# Cyb5r4, Cytochrome b5 reductase 4 in Mus musculus [Q3TDX8]

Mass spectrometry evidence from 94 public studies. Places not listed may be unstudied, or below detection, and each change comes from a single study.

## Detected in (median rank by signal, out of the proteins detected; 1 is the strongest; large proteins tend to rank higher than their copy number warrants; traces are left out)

fetal liver HSPCs  rank 630 of 3800 (1 study)
lung neutrophils  rank 1100 of 4200 (1 study)
bone marrow neutrophils  rank 1500 of 4000 (3 studies, 980 to 2000)
kidney tubules  rank 2200 of 6600 (1 study)
Hoxb8-derived neutrophils  rank 1900 of 3900 (1 study)
neuroblastoma tumor  rank 2900 of 8200 (2 studies, 2700 to 3200)
blood myeloid cells  rank 2600 of 6000 (1 study)
cultured hippocampal neurons  rank 2300 of 4400 (1 study)
synovial fluid cells  rank 2000 of 3100 (1 study)
subcutaneous white adipose tissue  rank 2800 of 6100 (1 study)
gonadal adipose tissue  rank 3000 of 6400 (1 study)
bone marrow  rank 3500 of 7600 (2 studies, 2600 to 4300)
lung  rank 3400 of 7000 (3 studies, 3300 to 3500)
BV-2 cells  rank 3200 of 6200 (3 studies, 400 to 5000)
thalamus  rank 3900 of 8800 (1 study)
LM3 cells  rank 3300 of 5800 (1 study)
spinal cord macrophages  rank 4000 of 8400 (1 study)
embryo head  rank 3800 of 7400 (1 study)
cortex  rank 3600 of 6700 (1 study)
Th2 cells  rank 3800 of 7200 (1 study)
naive CD4+ T cells  rank 3000 of 4500 (1 study)
IMG microglial cells  rank 4000 of 7700 (2 studies, 3700 to 4300)
activated B cells  rank 4000 of 7800 (2 studies, 3800 to 4300)
Ba/F3 cells  rank 3200 of 4900 (1 study)
preosteoclasts  rank 3400 of 5600 (1 study)
striatum  rank 4400 of 8800 (1 study)
liver  rank 3900 of 6900 (4 studies, 3200 to 7000)
retinal progenitor cells  rank 3300 of 4700 (1 study)
neocortex  rank 3500 of 5100 (1 study)
B cells  rank 4100 of 7000 (2 studies, 3700 to 4500)
spleen  rank 4500 of 8400 (4 studies, 3100 to 5200)
forearm bone  rank 4000 of 6400 (1 study)
cytotoxic T cells  rank 4000 of 6300 (2 studies, 3500 to 4400)
pelvis  rank 3900 of 6100 (1 study)
cultured microglia  rank 4200 of 7000 (1 study)
somites  rank 4400 of 7500 (1 study)
femur  rank 4000 of 6200 (1 study)
large intestine  rank 4400 of 7300 (1 study)
anterior presomitic mesoderm  rank 4400 of 7500 (1 study)
kidney  rank 4100 of 6300 (2 studies, 3800 to 4400)
jejunum  rank 4500 of 7600 (2 studies, 2600 to 6400)
hippocampus  rank 4300 of 7100 (4 studies, 3600 to 4900)
embryonic fibroblasts  rank 4400 of 7100 (2 studies, 4200 to 4600)
cerebral cortex  rank 4500 of 7200 (3 studies, 3500 to 5000)
RAW264.7 cells  rank 4200 of 6200 (1 study)
Hepa 1-6 cells  rank 4700 of 7800 (1 study)
bone marrow-derived macrophages  rank 4200 of 6300 (6 studies, 3500 to 5100)
podocytes  rank 4600 of 7400 (1 study)
T cells  rank 4600 of 7400 (1 study)
posterior presomitic mesoderm  rank 4600 of 7400 (1 study)
brain  rank 5000 of 8400 (4 studies, 3800 to 6700)
blood progenitor cells  rank 5000 of 8300 (1 study)
embryonic stem cells  rank 4700 of 7200 (5 studies, 2800 to 5000)
CD8+ T cells  rank 4500 of 6800 (7 studies, 2200 to 4800)
stomach  rank 4700 of 7100 (1 study)
pluripotent stem cells  rank 4700 of 7000 (1 study)
retina  rank 4900 of 7500 (2 studies, 4600 to 5200)
cortical neurons  rank 4700 of 6900 (1 study)
fibroblasts  rank 5200 of 7900 (1 study)
microglia  rank 5100 of 7400 (1 study)
MIN6 cells  rank 5500 of 8300 (1 study)

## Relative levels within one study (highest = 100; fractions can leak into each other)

fractions of neural stem cells: cytosol 100, whole 54, nucleus 18

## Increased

activated vs naive — primary B cells from mouse lymph nodes — 1.9x (n=3)
anti-IgM (40 h) vs naive — B cells purified from lymph nodes of adult C57BL/6 mice — 1.7x (n=3)
anti-IgM + anti-CD40 (40 h) vs naive — B cells purified from lymph nodes of adult C57BL/6 mice — 1.7x (n=3)
anti-IgM + anti-CD40 + IL-4 (40 h) vs naive — B cells purified from lymph nodes of adult C57BL/6 mice — 1.6x (n=3)
Ant2 knockout vs wild type — CD8 T cells from spleen of mice — quantified only in Ant2 knockout (n=5)
120 h vs 0 h — mouse embryonic stem cell-derived gastruloids — 1.6x (n=3)
day 4 neutrophils vs day 0 progenitors, control cells — neutrophils differentiated from mouse Hoxb8 cells for 4 days vs mouse Hoxb8 cell-derived progenitors, before differentiation — 3.6x (n=3)
zygotene vs leptotene spermatocytes — sorted male germ cells from mouse testis — 1.7x (n=3)

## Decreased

lysolecithin lesion at 7 dpi vs no injection — corpus callosum of mice — quantified only in 0 dpi control (n=4)
lysolecithin lesion at 14 dpi vs no injection — corpus callosum of mice — quantified only in 0 dpi control (n=5)
Usp30 knockout vs wild type, both restimulated with anti-CD3 for 4.5 h plus cycloheximide — in vitro activated cytotoxic T lymphocytes from mouse, maintained in IL-2 — 1.5x (n=4)
CYLD-deficient vs wild-type, day 3 of reprogramming — mouse embryonic fibroblasts and early iPSC colonies during reprogramming with Yamanaka factors — quantified only in WT day 3 (n=3)
4 weeks vs 1 week of age — kidney of C57BL/6J mice — 1.6x (n=10)

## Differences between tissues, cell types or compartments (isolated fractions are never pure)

nucleus vs cytosol — mouse neural stem cells — 5.8x lower (n=4)